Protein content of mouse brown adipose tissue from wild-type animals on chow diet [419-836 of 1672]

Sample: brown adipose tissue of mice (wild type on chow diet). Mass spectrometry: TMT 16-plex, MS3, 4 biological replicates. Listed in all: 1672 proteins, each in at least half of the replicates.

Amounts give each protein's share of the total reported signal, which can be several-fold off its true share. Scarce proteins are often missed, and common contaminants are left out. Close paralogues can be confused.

- Calr Calreticulin: 0.036%
- Hp Haptoglobin: 0.036%
- Eci2 Enoyl-CoA delta isomerase 2: 0.036%
- Isoc2a Isochorismatase domain-containing protein 2A: 0.036%
- Hsd17b4 Peroxisomal multifunctional enzyme type 2: 0.035%
- Eif5a Eukaryotic translation initiation factor 5A-1: 0.035%
- Eif5a2 Eukaryotic translation initiation factor 5A-2: 0.035%
- Qdpr Dihydropteridine reductase: 0.035%
- Dstn Destrin: 0.035%
- Tubb3 Tubulin beta-3 chain: 0.035%
- Plec Plectin: 0.035%
- Ppa2 Inorganic pyrophosphatase 2, mitochondrial: 0.035%
- Rps7 Small ribosomal subunit protein eS7: 0.035%
- Serpina3m Serine protease inhibitor A3M: 0.035%
- Rplp2 Large ribosomal subunit protein P2: 0.035%
- Prkaca cAMP-dependent protein kinase catalytic subunit alpha: 0.034%
- Tuba4a Tubulin alpha-4A chain: 0.034%
- Nipsnap2 Protein NipSnap homolog 2: 0.034%
- Dync1h1 Cytoplasmic dynein 1 heavy chain 1: 0.034%
- Bsg Basigin: 0.034%
- Cyc1 Cytochrome c1, heme protein, mitochondrial: 0.034%
- Actn2 Alpha-actinin-2: 0.034%
- Ces1f Carboxylesterase 1F: 0.034%
- Rmdn1 Regulator of microtubule dynamics protein 1: 0.033%
- Ahcyl1 S-adenosylhomocysteine hydrolase-like protein 1: 0.033%
- Ppp2r1b Serine/threonine-protein phosphatase 2A 65 kDa regulatory subunit A beta isoform: 0.033%
- Rpl23a Large ribosomal subunit protein uL23: 0.033%
- Dpysl2 Dihydropyrimidinase-related protein 2: 0.033%
- Ywhah 14-3-3 protein eta: 0.033%
- Rpl5 Large ribosomal subunit protein uL18: 0.033%
- Acad10 Acyl-CoA dehydrogenase family member 10: 0.032%
- Txn Thioredoxin: 0.032%
- Por NADPH--cytochrome P450 reductase: 0.032%
- Ighg2c Immunoglobulin heavy constant gamma 2C: 0.032%
- Rpl10a Large ribosomal subunit protein uL1: 0.032%
- Ftl1 Ferritin light chain 1: 0.032%
- Tnnc2 Troponin C, skeletal muscle: 0.032%
- Hspa4 Heat shock 70 kDa protein 4: 0.032%
- Ndufa2 NADH dehydrogenase [ubiquinone] 1 alpha subcomplex subunit 2: 0.031%
- Tuba3a Tubulin alpha-3 chain: 0.031%
- Prph Peripherin: 0.031%
- Aldh1a7 Aldehyde dehydrogenase, cytosolic 1: 0.031%
- Actn1 Alpha-actinin-1: 0.031%
- Atp5f1d ATP synthase F(1) complex subunit delta, mitochondrial: 0.031%
- Epb41l2 Band 4.1-like protein 2: 0.031%
- Lap3 Cytosol aminopeptidase: 0.031%
- Coq9 Ubiquinone biosynthesis protein COQ9, mitochondrial: 0.031%
- P4hb Protein disulfide-isomerase: 0.031%
- Pnpla2 Patatin-like phospholipase domain-containing protein 2: 0.031%
- Rpl19 Large ribosomal subunit protein eL19: 0.03%
- Atp2a3 Sarcoplasmic/endoplasmic reticulum calcium ATPase 3: 0.03%
- Fth1 Ferritin heavy chain: 0.03%
- Slc4a1 Band 3 anion transport protein: 0.03%
- Atp1a1 Sodium/potassium-transporting ATPase subunit alpha-1: 0.03%
- Gstk1 Glutathione S-transferase kappa 1: 0.03%
- Acad8 Isobutyryl-CoA dehydrogenase, mitochondrial: 0.03%
- Pcbp2 Poly(rC)-binding protein 2: 0.03%
- Calm1 Calmodulin-1: 0.03%
- Acat2 Acetyl-CoA acetyltransferase, cytosolic: 0.03%
- Adh1 Alcohol dehydrogenase 1: 0.03%
- Acsf2 Medium-chain acyl-CoA ligase ACSF2, mitochondrial: 0.03%
- Rpl9 Large ribosomal subunit protein uL6: 0.03%
- Letmd1 LETM1 domain-containing protein 1: 0.029%
- Ddt D-dopachrome decarboxylase: 0.029%
- Stip1 Stress-induced-phosphoprotein 1: 0.029%
- Clpp ATP-dependent Clp protease proteolytic subunit, mitochondrial: 0.029%
- Coq6 Ubiquinone biosynthesis monooxygenase COQ6, mitochondrial: 0.029%
- Postn Periostin: 0.029%
- Acss2 Acetyl-coenzyme A synthetase, cytoplasmic: 0.029%
- Ldhd Probable D-lactate dehydrogenase, mitochondrial: 0.029%
- Ckb Creatine kinase B-type: 0.029%
- Akr7a2 Aflatoxin B1 aldehyde reductase member 2: 0.029%
- Acat3 Acetyl-Coenzyme A acetyltransferase 3: 0.029%
- Rtn4 Reticulon-4: 0.028%
- Tpt1 Translationally-controlled tumor protein: 0.028%
- Ezr Ezrin: 0.028%
- Esd S-formylglutathione hydrolase: 0.028%
- Agpat3 1-acyl-sn-glycerol-3-phosphate acyltransferase gamma: 0.028%
- Hspa2 Heat shock-related 70 kDa protein 2: 0.028%
- Eif4a1 Eukaryotic initiation factor 4A-I: 0.028%
- Atp1a3 Sodium/potassium-transporting ATPase subunit alpha-3: 0.028%
- Cavin2 Caveolae-associated protein 2: 0.028%
- Tuba8 Tubulin alpha-8 chain: 0.028%
- Vapb Vesicle-associated membrane protein-associated protein B: 0.028%
- Nid1 Nidogen-1: 0.027%
- Plpbp Pyridoxal phosphate homeostasis protein: 0.027%
- Syncrip Heterogeneous nuclear ribonucleoprotein Q: 0.027%
- Bckdha 2-oxoisovalerate dehydrogenase subunit alpha, mitochondrial: 0.027%
- Ndufs7 NADH dehydrogenase [ubiquinone] iron-sulfur protein 7, mitochondrial: 0.027%
- Ndufa12 NADH dehydrogenase [ubiquinone] 1 alpha subcomplex subunit 12: 0.027%
- Rrbp1 Ribosome-binding protein 1: 0.027%
- Pdia6 Protein disulfide-isomerase A6: 0.027%
- Mpc1 Mitochondrial pyruvate carrier 1: 0.027%
- Mybpc2 Myosin-binding protein C, fast-type: 0.027%
- Tubb6 Tubulin beta-6 chain: 0.027%
- H2ac1 Histone H2A: 0.027%
- Rab11b Ras-related protein Rab-11B: 0.027%
- Lrrc59 Leucine-rich repeat-containing protein 59: 0.027%
- Sfn 14-3-3 protein sigma: 0.027%
- Svs4 Seminal vesicle secretory protein 4: 0.026%
- Aldh1a1 Aldehyde dehydrogenase 1A1: 0.026%
- Rab11a Ras-related protein Rab-11A: 0.026%
- Mtch2 Mitochondrial carrier homolog 2: 0.026%
- Micos13 MICOS complex subunit MIC13: 0.026%
- Apoe Apolipoprotein E: 0.026%
- Ndufs6 NADH dehydrogenase [ubiquinone] iron-sulfur protein 6, mitochondrial: 0.026%
- Rps23 Small ribosomal subunit protein uS12: 0.026%
- Lamb1 Laminin subunit beta-1: 0.026%
- Pcbp1 Poly(rC)-binding protein 1: 0.026%
- Rps3a Small ribosomal subunit protein eS1: 0.026%
- Ca1 Carbonic anhydrase 1: 0.026%
- Echdc1 Ethylmalonyl-CoA decarboxylase: 0.026%
- Acyp2 Acylphosphatase-2: 0.026%
- Fgb Fibrinogen beta chain: 0.025%
- Afg3l2 Mitochondrial inner membrane m-AAA protease component AFG3L2: 0.025%
- Mpz Myelin protein P0: 0.025%
- Gc Vitamin D-binding protein: 0.025%
- Utrn Utrophin: 0.025%
- Dhrs4 Dehydrogenase/reductase SDR family member 4: 0.025%
- Pfkm ATP-dependent 6-phosphofructokinase, muscle type: 0.025%
- Lama4 Laminin subunit alpha-4: 0.025%
- Neb Nebulin: 0.025%
- C3 Complement C3: 0.024%
- Cct3 T-complex protein 1 subunit gamma: 0.024%
- Anxa3 Annexin A3: 0.024%
- Ckmt2 Creatine kinase S-type, mitochondrial: 0.024%
- Cbr4 3-oxoacyl-[acyl-carrier-protein] reductase: 0.024%
- Rpl11 Large ribosomal subunit protein uL5: 0.024%
- Cox7c Cytochrome c oxidase subunit 7C, mitochondrial: 0.024%
- Psmd2 26S proteasome non-ATPase regulatory subunit 2: 0.024%
- Gsta4 Glutathione S-transferase A4: 0.024%
- Aldh3a2 Aldehyde dehydrogenase family 3 member A2: 0.024%
- Atp6v1e1 V-type proton ATPase subunit E 1: 0.024%
- Gpx4 Phospholipid hydroperoxide glutathione peroxidase GPX4: 0.024%
- Rps9 Small ribosomal subunit protein uS4: 0.024%
- Rplp2-ps1 60S acidic ribosomal protein P2: 0.024%
- Rhoa Transforming protein RhoA: 0.024%
- Rpl32 Large ribosomal subunit protein eL32: 0.024%
- Rpl10 Large ribosomal subunit protein uL16: 0.023%
- Maob Amine oxidase [flavin-containing] B: 0.023%
- Eprs1 Bifunctional glutamate/proline--tRNA ligase: 0.023%
- Hnrnpk Heterogeneous nuclear ribonucleoprotein K: 0.023%
- Rps13 Small ribosomal subunit protein uS15: 0.023%
- Hnrnpa2b1 Heterogeneous nuclear ribonucleoproteins A2/B1: 0.023%
- Cct6a T-complex protein 1 subunit zeta: 0.023%
- Anxa1 Annexin A1: 0.023%
- Cyb5a Cytochrome b5: 0.023%
- Mtln Mitoregulin: 0.023%
- Tecr Very-long-chain enoyl-CoA reductase: 0.023%
- Rab1b Ras-related protein Rab-1B: 0.023%
- Cct5 T-complex protein 1 subunit epsilon: 0.023%
- Hnrnpl Heterogeneous nuclear ribonucleoprotein L: 0.023%
- Dnm1l Dynamin-1-like protein: 0.023%
- Lamb2 Laminin subunit beta-2: 0.022%
- Hsd11b1 11-beta-hydroxysteroid dehydrogenase 1: 0.022%
- Rack1 Small ribosomal subunit protein RACK1: 0.022%
- Psmb1 Proteasome subunit beta type-1: 0.022%
- Plin4 Perilipin-4: 0.022%
- Pabpc1 Polyadenylate-binding protein 1: 0.022%
- Rpl14 Large ribosomal subunit protein eL14: 0.022%
- Capza2 F-actin-capping protein subunit alpha-2: 0.022%
- Rps2 Small ribosomal subunit protein uS5: 0.022%
- Akr1a1 Aldo-keto reductase family 1 member A1: 0.022%
- Hnrnpu Heterogeneous nuclear ribonucleoprotein U: 0.022%
- Coasy Bifunctional coenzyme A synthase: 0.022%
- Pabpc6 Polyadenylate-binding protein: 0.022%
- Oat Ornithine aminotransferase, mitochondrial: 0.021%
- Tpm4 Tropomyosin alpha-4 chain: 0.021%
- Pvalb Parvalbumin alpha: 0.021%
- Blvrb Flavin reductase (NADPH): 0.021%
- Hint2 Adenosine 5'-monophosphoramidase HINT2: 0.021%
- Eef1d Elongation factor 1-delta: 0.021%
- Tcp1 T-complex protein 1 subunit alpha: 0.021%
- Gstm7 Glutathione S-transferase Mu 7: 0.021%
- Rpl27 Large ribosomal subunit protein eL27: 0.021%
- Grhpr Glyoxylate reductase/hydroxypyruvate reductase: 0.02%
- Snx3 Sorting nexin-3: 0.02%
- Fga Fibrinogen alpha chain: 0.02%
- Dctn2 Dynactin subunit 2: 0.02%
- Aspn Asporin: 0.02%
- Gdi1 Rab GDP dissociation inhibitor alpha: 0.02%
- Ahcyl2 Putative adenosylhomocysteinase 3: 0.02%
- Cmpk1 UMP-CMP kinase: 0.02%
- Anxa4 Annexin A4: 0.02%
- Xdh Xanthine dehydrogenase/oxidase: 0.02%
- Tagln Transgelin: 0.02%
- Myl4 Myosin light chain 4: 0.02%
- Ftl2 Ferritin light chain 2: 0.02%
- Mb Myoglobin: 0.019%
- Svs1 Amine oxidase: 0.019%
- Rpl10l Large ribosomal subunit protein uL16-like: 0.019%
- Fkbp2 Peptidyl-prolyl cis-trans isomerase FKBP2: 0.019%
- Serpina3c Serine protease inhibitor A3C: 0.019%
- Pcbp3 Poly(rC)-binding protein 3: 0.019%
- Cfl2 Cofilin-2: 0.019%
- Cox6c Cytochrome c oxidase subunit 6C: 0.019%
- Mgst1 Microsomal glutathione S-transferase 1: 0.019%
- Rpl18 Large ribosomal subunit protein eL18: 0.019%
- Atp1a4 Sodium/potassium-transporting ATPase subunit alpha-4: 0.019%
- Myom2 Myomesin 2: 0.019%
- Iars2 Isoleucine--tRNA ligase, mitochondrial: 0.019%
- Oplah 5-oxoprolinase: 0.019%
- H1-1 Histone H1.1: 0.019%
- Bckdhb 2-oxoisovalerate dehydrogenase subunit beta, mitochondrial: 0.018%
- Agpat2 1-acyl-sn-glycerol-3-phosphate acyltransferase beta: 0.018%
- Ncl Nucleolin: 0.018%
- Rps28 Small ribosomal subunit protein eS28: 0.018%
- Atp5pb ATP synthase peripheral stalk subunit b, mitochondrial: 0.018%
- Rpl24 Large ribosomal subunit protein eL24: 0.018%
- Eci3 Enoyl-CoA delta isomerase 3, peroxisomal: 0.018%
- Rpl4 Large ribosomal subunit protein uL4: 0.018%
- Uba1y Ubiquitin-like modifier-activating enzyme 1 Y: 0.018%
- Acaa1a 3-ketoacyl-CoA thiolase A, peroxisomal: 0.018%
- Gstm4 Glutathione S-transferase Mu 4: 0.018%
- Gapdhs Glyceraldehyde-3-phosphate dehydrogenase, testis-specific: 0.018%
- Rplp1 Large ribosomal subunit protein P1: 0.018%
- Rps3 Small ribosomal subunit protein uS3: 0.018%
- Bcat2 Branched-chain-amino-acid aminotransferase, mitochondrial: 0.018%
- Akr1b1 Aldo-keto reductase family 1 member B1: 0.018%
- Eef1b Elongation factor 1-beta: 0.018%
- Cryz Quinone oxidoreductase: 0.018%
- Ddx3x ATP-dependent RNA helicase DDX3X: 0.018%
- Ank1 Ankyrin-1: 0.018%
- Gpx1 Glutathione peroxidase 1: 0.018%
- Ndufc2 NADH dehydrogenase [ubiquinone] 1 subunit C2: 0.018%
- Atox1 Copper transport protein ATOX1: 0.018%
- Pebp1 Phosphatidylethanolamine-binding protein 1: 0.017%
- Ldb3 LIM domain-binding protein 3: 0.017%
- Ppif Peptidyl-prolyl cis-trans isomerase F, mitochondrial: 0.017%
- Anp32a Acidic leucine-rich nuclear phosphoprotein 32 family member A: 0.017%
- Ndufb9 NADH dehydrogenase [ubiquinone] 1 beta subcomplex subunit 9: 0.017%
- Rps6 Small ribosomal subunit protein eS6: 0.017%
- Ide Insulin-degrading enzyme: 0.017%
- Cdc42 Cell division control protein 42 homolog: 0.017%
- Glrx3 Glutaredoxin-3: 0.017%
- Ndufb3 NADH dehydrogenase [ubiquinone] 1 beta subcomplex subunit 3: 0.017%
- Cox7a2 Cytochrome c oxidase subunit 7A2, mitochondrial: 0.017%
- Cct4 T-complex protein 1 subunit delta: 0.017%
- Lmnb2 Lamin-B2: 0.017%
- Rab14 Ras-related protein Rab-14: 0.017%
- Cbr1 Carbonyl reductase [NADPH] 1: 0.017%
- Stoml2 Stomatin-like protein 2, mitochondrial: 0.017%
- Atp6v1a V-type proton ATPase catalytic subunit A: 0.016%
- Bpgm Bisphosphoglycerate mutase: 0.016%
- Flna Filamin-A: 0.016%
- Glod4 Glyoxalase domain-containing protein 4: 0.016%
- Psma3 Proteasome subunit alpha type-3: 0.016%
- Lama2 Laminin subunit alpha-2: 0.016%
- Phpt1 14 kDa phosphohistidine phosphatase: 0.016%
- Hmgcl Hydroxymethylglutaryl-CoA lyase, mitochondrial: 0.016%
- Acss3 Acyl-CoA synthetase short-chain family member 3, mitochondrial: 0.016%
- Aldh1l1 Cytosolic 10-formyltetrahydrofolate dehydrogenase: 0.016%
- Cltb Clathrin light chain B: 0.016%
- Mgll Monoglyceride lipase: 0.016%
- Mtx1 Metaxin-1: 0.016%
- Psmb4 Proteasome subunit beta type-4: 0.016%
- Mthfd1 C-1-tetrahydrofolate synthase, cytoplasmic: 0.016%
- Rps11 Small ribosomal subunit protein uS17: 0.016%
- Camk2d Calcium/calmodulin-dependent protein kinase type II subunit delta: 0.015%
- Ptgr2 Prostaglandin reductase 2: 0.015%
- Mrpl12 Large ribosomal subunit protein bL12m: 0.015%
- Txndc17 Thioredoxin domain-containing protein 17: 0.015%
- Ddx3y ATP-dependent RNA helicase DDX3Y: 0.015%
- Camk2a Calcium/calmodulin-dependent protein kinase type II subunit alpha: 0.015%
- Cenpv Centromere protein V: 0.015%
- Pdcd5 Programmed cell death protein 5: 0.015%
- Snx6 Sorting nexin-6: 0.015%
- Ptma Prothymosin alpha: 0.015%
- Myom1 Myomesin-1: 0.015%
- Rhoc Rho-related GTP-binding protein RhoC: 0.015%
- Esyt1 Extended synaptotagmin-1: 0.015%
- Rpl27a Large ribosomal subunit protein uL15: 0.015%
- Hint1 Adenosine 5'-monophosphoramidase HINT1: 0.015%
- Sptb Spectrin beta chain, erythrocytic: 0.014%
- Vps13c Intermembrane lipid transfer protein VPS13C: 0.014%
- Scfd1 Sec1 family domain-containing protein 1: 0.014%
- St13 Hsc70-interacting protein: 0.014%
- Rpn1 Dolichyl-diphosphooligosaccharide--protein glycosyltransferase subunit 1: 0.014%
- Hnrnph1 Heterogeneous nuclear ribonucleoprotein H: 0.014%
- Adh5 Alcohol dehydrogenase class-3: 0.014%
- Gys1 Glycogen [starch] synthase, muscle: 0.014%
- Rps17 Small ribosomal subunit protein eS17: 0.014%
- Ptgr3 Prostaglandin reductase-3: 0.014%
- Hnrnph2 Heterogeneous nuclear ribonucleoprotein H2: 0.014%
- Map4 Microtubule-associated protein 4: 0.014%
- Inhca Inhibitor of carbonic anhydrase: 0.014%
- Acss1 Acetyl-coenzyme A synthetase 2-like, mitochondrial: 0.014%
- Snx2 Sorting nexin-2: 0.014%
- Spr Sepiapterin reductase: 0.014%
- Acad9 Complex I assembly factor ACAD9, mitochondrial: 0.014%
- Cstb Cystatin-B: 0.014%
- Hnrnpd Heterogeneous nuclear ribonucleoprotein D0: 0.014%
- Ndufb7 NADH dehydrogenase [ubiquinone] 1 beta subcomplex subunit 7: 0.014%
- Mvp Major vault protein: 0.014%
- S100a11 Protein S100-A11: 0.014%
- Hnrnpr Heterogeneous nuclear ribonucleoprotein R: 0.014%
- Pabpc2 Polyadenylate-binding protein: 0.014%
- Rps25 Small ribosomal subunit protein eS25: 0.014%
- Psmc6 26S proteasome regulatory subunit 10B: 0.014%
- Pklr Pyruvate kinase PKLR: 0.013%
- Timm13 Mitochondrial import inner membrane translocase subunit Tim13: 0.013%
- Rab1a Ras-related protein Rab-1A: 0.013%
- Atp12a Potassium-transporting ATPase alpha chain 2: 0.013%
- Fam162a Protein FAM162A: 0.013%
- Prkacb cAMP-dependent protein kinase catalytic subunit beta: 0.013%
- Arhgdia Rho GDP-dissociation inhibitor 1: 0.013%
- Rps16 Small ribosomal subunit protein uS9: 0.013%
- Naca Nascent polypeptide-associated complex subunit alpha, muscle-specific form: 0.013%
- Tomm70 Mitochondrial import receptor subunit TOM70: 0.013%
- Acot11 Acyl-coenzyme A thioesterase 11: 0.013%
- Gyg1 Glycogenin-1: 0.013%
- Atl3 Atlastin-3: 0.013%
- Aldh5a1 Succinate-semialdehyde dehydrogenase, mitochondrial: 0.013%
- Rpl23 Large ribosomal subunit protein uL14: 0.013%
- Ndufb6 NADH dehydrogenase [ubiquinone] 1 beta subcomplex subunit 6: 0.013%
- Slc25a11 Mitochondrial 2-oxoglutarate/malate carrier protein: 0.013%
- Rab18 Ras-related protein Rab-18: 0.013%
- Timm8a1 Mitochondrial import inner membrane translocase subunit Tim8 A: 0.013%
- Eif4a2 Eukaryotic initiation factor 4A-II: 0.013%
- Tsfm Elongation factor Ts, mitochondrial: 0.013%
- Sorbs1 Sorbin and SH3 domain-containing protein 1: 0.013%
- Serpina3f Serine protease inhibitor A3F: 0.012%
- Pmpcb Mitochondrial-processing peptidase subunit beta: 0.012%
- Ckmt1 Creatine kinase U-type, mitochondrial: 0.012%
- Gnas Guanine nucleotide-binding protein G(s) subunit alpha isoforms XLas: 0.012%
- Fhl1 Four and a half LIM domains protein 1: 0.012%
- Slc25a35 Solute carrier family 25 member 35: 0.012%
- Hnrnpa3 Heterogeneous nuclear ribonucleoprotein A3: 0.012%
- Nit2 Omega-amidase NIT2: 0.012%
- Gstp1 Glutathione S-transferase P 1: 0.012%
- Calu Calumenin: 0.012%
- Dars1 Aspartate--tRNA ligase, cytoplasmic: 0.012%
- Ighm Immunoglobulin heavy constant mu: 0.012%
- Ndufa11 NADH dehydrogenase [ubiquinone] 1 alpha subcomplex subunit 11: 0.012%
- G6pd2 Glucose-6-phosphate 1-dehydrogenase 2: 0.012%
- Sfpq Splicing factor, proline- and glutamine-rich: 0.012%
- Acsf3 Malonate--CoA ligase ACSF3, mitochondrial: 0.012%
- Ogn Mimecan: 0.012%
- Psma1 Proteasome subunit alpha type-1: 0.012%
- Gstp2 Glutathione S-transferase P 2: 0.012%
- Cct8 T-complex protein 1 subunit theta: 0.011%
- Adk Adenosine kinase: 0.011%
- Kyat3 Kynurenine--oxoglutarate transaminase 3: 0.011%
- Svs6 Seminal vesicle secretory protein 6: 0.011%
- Pnp2 Purine nucleoside phosphorylase: 0.011%
- Gstz1 Maleylacetoacetate isomerase: 0.011%
- Anp32c Putative acidic leucine-rich nuclear phosphoprotein 32 family member C: 0.011%
- Fetub Fetuin-B: 0.011%
- Ola1 Obg-like ATPase 1: 0.011%
- Itgb1 Integrin beta-1: 0.011%
- Apip Methylthioribulose-1-phosphate dehydratase: 0.011%
- Rpl34 Large ribosomal subunit protein eL34: 0.011%
- Lypla1 Acyl-protein thioesterase 1: 0.011%
- Ddx5 Probable ATP-dependent RNA helicase DDX5: 0.011%
- Timm50 Mitochondrial import inner membrane translocase subunit TIM50: 0.011%
- Macrod1 ADP-ribose glycohydrolase MACROD1: 0.011%
- Ppp2ca Serine/threonine-protein phosphatase 2A catalytic subunit alpha isoform: 0.011%
- Rpl13 Large ribosomal subunit protein eL13: 0.011%
- Spta1 Spectrin alpha chain, erythrocytic 1: 0.011%
- Cyb5b Cytochrome b5 type B: 0.011%
- Rpl30 Large ribosomal subunit protein eL30: 0.011%
- Pdlim5 PDZ and LIM domain protein 5: 0.011%
- Wdr1 WD repeat-containing protein 1: 0.011%
- Svs5 Seminal vesicle secretory protein 5: 0.011%
- Mrps23 Small ribosomal subunit protein mS23: 0.011%
- Ppp1cb Serine/threonine-protein phosphatase PP1-beta catalytic subunit: 0.01%
- Cand1 Cullin-associated NEDD8-dissociated protein 1: 0.01%
- Gsto1 Glutathione S-transferase omega-1: 0.01%
- Apoo MICOS complex subunit Mic26: 0.01%
- Hdhd2 Haloacid dehalogenase-like hydrolase domain-containing protein 2: 0.01%
- Ppp1ca Serine/threonine-protein phosphatase PP1-alpha catalytic subunit: 0.01%
- Tln2 Talin-2: 0.01%
- Col4a1 Collagen alpha-1(IV) chain: 0.01%
- Coa7 Cytochrome c oxidase assembly factor 7: 0.01%
- Cct7 T-complex protein 1 subunit eta: 0.01%
- Agl 4-alpha-glucanotransferase: 0.01%
- Pdxk Pyridoxal kinase: 0.01%
- Myo6 Unconventional myosin-VI: 0.01%
- Ucp3 Putative mitochondrial transporter UCP3: 0.01%
- Fn1 Fibronectin: 0.01%
- Pabpc4 Polyadenylate-binding protein: 0.01%
- Rpl35a Large ribosomal subunit protein eL33: 0.01%
- Coq3 Ubiquinone biosynthesis O-methyltransferase, mitochondrial: 0.01%
- Clta Clathrin light chain A: 0.01%
- Erlin2 Erlin-2: 0.01%
- Tagln2 Transgelin-2: 0.01%
- Psma6 Proteasome subunit alpha type-6: 0.01%
- Nherf2 Na(+)/H(+) exchange regulatory cofactor NHE-RF2: 0.01%
- Flnc Filamin-C: 0.01%
- Sptbn2 Spectrin beta chain: 0.01%
- Pakap PALM2-AKAP2 fusion protein: 0.01%
- Ndufb11 NADH dehydrogenase [ubiquinone] 1 beta subcomplex subunit 11, mitochondrial: 0.0099%
- Tubb1 Tubulin beta-1 chain: 0.0099%
- Mtnd5 NADH-ubiquinone oxidoreductase chain 5: 0.0098%
- Aifm2 Ferroptosis suppressor protein 1: 0.0098%
- Srl Sarcalumenin: 0.0098%
- S100a10 Protein S100-A10: 0.0097%
- Ppp1cc Serine/threonine-protein phosphatase PP1-gamma catalytic subunit: 0.0097%
- Nono Non-POU domain-containing octamer-binding protein: 0.0097%
- Eif3c Eukaryotic translation initiation factor 3 subunit C: 0.0097%
- Rap1b Ras-related protein Rap-1b: 0.0097%
- Psmc3 26S proteasome regulatory subunit 6A: 0.0097%
- Gmfb Glia maturation factor beta: 0.0096%
- Bpnt1 3'(2'),5'-bisphosphate nucleotidase 1: 0.0096%
- Ube2n Ubiquitin-conjugating enzyme E2 N: 0.0096%
- Slc25a42 Mitochondrial coenzyme A transporter SLC25A42: 0.0095%
- Ranbp1 Ran-specific GTPase-activating protein: 0.0095%
- Myh15 Myosin, heavy chain 15: 0.0095%
- Acaa1b 3-ketoacyl-CoA thiolase B, peroxisomal: 0.0095%
- Oxnad1 Oxidoreductase NAD-binding domain-containing protein 1: 0.0095%
- Actr3 Actin-related protein 3: 0.0095%
- Rab5b Ras-related protein Rab-5B: 0.0094%
- Scd1 Acyl-CoA desaturase 1: 0.0094%
- Col1a2 Collagen alpha-2(I) chain: 0.0094%
- Uba52 Ubiquitin-ribosomal protein eL40 fusion protein: 0.0093%
- Cyb5r3 NADH-cytochrome b5 reductase 3: 0.0093%
- Anxa7 Annexin A7: 0.0093%
- Dag1 Dystroglycan 1: 0.0093%